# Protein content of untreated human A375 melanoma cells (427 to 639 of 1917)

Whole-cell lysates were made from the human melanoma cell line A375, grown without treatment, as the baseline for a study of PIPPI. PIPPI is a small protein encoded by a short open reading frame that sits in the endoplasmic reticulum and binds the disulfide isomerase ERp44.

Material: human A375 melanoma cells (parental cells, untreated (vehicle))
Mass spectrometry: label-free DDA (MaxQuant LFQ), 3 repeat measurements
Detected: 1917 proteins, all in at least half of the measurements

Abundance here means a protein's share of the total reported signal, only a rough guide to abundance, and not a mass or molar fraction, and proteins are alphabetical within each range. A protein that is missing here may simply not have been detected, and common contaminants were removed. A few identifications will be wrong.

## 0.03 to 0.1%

AHCYL1/AHCYL2
AIMP1
BANF1
CAD
CAPRIN1
CAV1
CBR1
CHORDC1
CLTA
COPE
CPNE3
CTNNA1
CYB5R3
DDOST
DDX1
ECHS1
EEF1A2
EIF2S2
EIF3E
EIF3F
EIF3G
ERH
ERP29
ETFA
FABP5
FTSJ3
GDI1
GFPT1
GNB2
GSPT1
HDLBP
HNRNPA0
HNRNPH3
HPRT1
JPT1
KPNA2
LETM1
LMAN1
MAP4
MTPN
MVP
NME1
NOP56
NOP58
NPEPPS
NUMA1
PDLIM1
PGLS
PSAT1
PSMA1
PSMA2
PSMB1
PSMC4
PSMC6
PSMD12
PSME1
RAB11B/RAB11A
RAB5C
RAD23B
RBBP4
RCC1
RCC2
RPL36
RPN2
RPS24
RSL1D1
SEPTIN9
SMS
SNRPD1
SQSTM1
SRSF2/SRSF8
SSRP1
STMN1
STOML2
SUB1
TBCA
TRAP1
TUBA1C
TWF2
TXNDC5
UBA2
USP14
VARS1
VPS26B

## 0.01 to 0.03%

ABCE1
ACOT7
ADH5
ADSS2
ANP32E
ANXA11
ARHGAP1
ATP1B3
ATP5PD
ATP6V1A
ATPAF1
BSG
BTF3L4
BUB3
CAPG
CAST
CDC42
CDK1
CNDP2
CNPY2
COPG1
CORO1C
CSNK2A1/CSNK2A3
CYCS
DDB1
DDX39B
DLD
DNAJA2
DNAJB1
DUT
EFHD2
EHD1
EHD4
EIF3D
EIF3J
EIF4A3
EIF4B
ELAVL1
ETF1
ETFB
FBL
GLS
GNAI2
GOT1
GRPEL1
GSTO1
H1-0
HNRNPUL1
HPCAL1/HPCA
HUWE1
KIF5B
LAP3
LMNB2
LONP1
LTA4H
LYAR
LYPLA2
MAGOHB/MAGOH
MANF
MARCKS
METAP2
MYBBP1A
MYH10
NANS
NOP2
NSFL1C
NSUN2
NUTF2
OTUB1
PGM2
PLIN3
PPP2CA/PPP2CB
PSAP
PSIP1
PSMB4
PSMB7
PSMC3
PSMD6
PSMD7
PSME2
PUF60
RAB10
RBM3
RBM39
RCN1
RHOA
RNPEP
RPL18A
RPL28
RPL31
RPL35
RPS10/RPS10P5
RPS26/RPS26P11
RRBP1
RTCB
S100A13
S100A16
SAE1
SARS1
SCRN1
SEC13
SEPTIN2
SEPTIN7
SF1
SF3A1
SKP1
SLC1A5
SLC25A24
SLC25A6
SLC2A1
SNRPD3
SPANXB1
SRM
SRSF6
SSB
TALDO1
TOMM70
TUBB6
TXNRD1
U2AF1/U2AF1L4
UAP1
UBAP2L
UBE2L3
UBE2M
UBE2V1
UCHL5
UQCRC1
VAT1
YWHAH